== Tubulin folding cofactor C (Tbcc), Rattus norvegicus ==

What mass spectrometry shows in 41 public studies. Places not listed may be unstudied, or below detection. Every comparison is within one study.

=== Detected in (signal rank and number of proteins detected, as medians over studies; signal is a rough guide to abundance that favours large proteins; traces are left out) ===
* cultured neuronal cells — rank 1300 of 6300 (1 study)
* INS-1E cells — rank 2200 of 10000 (1 study)
* spermatids — rank 1400 of 4200 (1 study)
* spermatocytes — rank 1500 of 4300 (1 study)
* trigeminal ganglion — rank 1700 of 4800 (1 study)
* testis — rank 1800 of 5600 (1 study)
* PC12 cells — rank 1500 of 3700 (2 studies, 1300 to 1700)
* lung — rank 2600 of 7600 (2 studies, 2500 to 2700)
* cerebellar white matter — rank 2100 of 4900 (1 study)
* heart primordium — rank 2600 of 7200 (1 study)
* medial prefrontal cortex — rank 2100 of 4500 (1 study)
* primitive heart tube — rank 2800 of 7100 (1 study)
* NR8383 cells — rank 2600 of 6000 (1 study)
* cardiac fibroblasts — rank 1900 of 2800 (1 study)
* liver — rank 2600 of 5300 (2 studies, 2200 to 3000)
* astrocytes — rank 2200 of 3700 (1 study)
* cardiomyocytes — rank 2300 of 4000 (3 studies, 1900 to 3100)
* hippocampus — rank 2600 of 4800 (7 studies, 1600 to 3300)
* nucleus accumbens — rank 2900 of 5900 (2 studies, 2200 to 3500)
* skeletal muscle — rank 2200 of 3400 (1 study)
* cerebellum molecular layer — rank 2700 of 5100 (1 study)
* spinal cord — rank 3100 of 6700 (2 studies, 2200 to 4100)
* right ventricle — rank 2800 of 5300 (1 study)
* right atrium — rank 3000 of 5700 (1 study)
* prostate — rank 2500 of 3900 (1 study)
* oligodendrocyte precursor cells — rank 2300 of 3400 (1 study)
* left atrium — rank 3100 of 5600 (1 study)
* bone marrow mesenchymal stromal cells — rank 3600 of 7300 (1 study)
* cortical neurons — rank 2900 of 4700 (1 study)
* kidney — rank 3600 of 7300 (3 studies, 2700 to 3900)
* left ventricle — rank 3200 of 5400 (1 study)
* Sertoli cells — rank 2900 of 4400 (1 study)
* frontal cortex — rank 3500 of 5800 (2 studies, 3100 to 4000)
* heart — rank 3700 of 6400 (3 studies, 2900 to 3900)
* INS-1 cells — rank 3400 of 5000 (1 study)
* submandibular gland — rank 3200 of 4700 (1 study)
* neurointermediate lobe of pituitary — rank 4400 of 7400 (2 studies, 4100 to 4800)

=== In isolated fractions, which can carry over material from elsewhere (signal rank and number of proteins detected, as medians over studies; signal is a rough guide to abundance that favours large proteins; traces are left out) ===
* INS-1E cells, cytoplasm — rank 1100 of 6800 (1 study)

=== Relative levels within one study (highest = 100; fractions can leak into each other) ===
* fractions of INS-1E cells: cytoplasm 100, whole 35, nucleus 4, membranes 2

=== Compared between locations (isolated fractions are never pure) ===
* cytoplasm vs total lysate — Rattus norvegicus INS-1E cells — 2.1-fold higher (n=3)
* membrane fraction vs total lysate — Rattus norvegicus INS-1E cells — 26-fold lower (n=3)
* nucleus vs total lysate — Rattus norvegicus INS-1E cells — 8.7-fold lower (n=3)
* testis vs kidney — Rattus norvegicus — 1.9-fold higher (n=4)